Title: PA 16:1_18:2

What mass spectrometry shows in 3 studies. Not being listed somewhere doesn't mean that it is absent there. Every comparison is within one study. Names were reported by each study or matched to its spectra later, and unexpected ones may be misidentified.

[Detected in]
feces (Homo sapiens)	1 study
MIA PaCa-2 cells (Homo sapiens)	1 study
liver (Mus musculus)	1 study
liver tumor (Mus musculus)	1 study

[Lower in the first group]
colorectal cancer vs healthy controls, in human feces: 3.4× (n=30)